# FTN_0745 Uncharacterized protein, Francisella tularensis [A0Q5X1]

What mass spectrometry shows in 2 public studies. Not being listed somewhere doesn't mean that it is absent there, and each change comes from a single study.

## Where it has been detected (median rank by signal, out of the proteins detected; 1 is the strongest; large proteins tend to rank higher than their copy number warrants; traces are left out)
- cultured cells  #510 of 1300 (1 study)

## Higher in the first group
- lpxD1 null mutant vs wild type, both at 18 °C [membrane-enriched fraction of Francisella tularensis subsp. novicida U112 cultures]: 2.2x (n=3)
- lpxD1 null mutant vs wild type, both at 21 °C [membrane-enriched fraction of Francisella tularensis subsp. novicida U112 cultures]: 1.5x (n=3)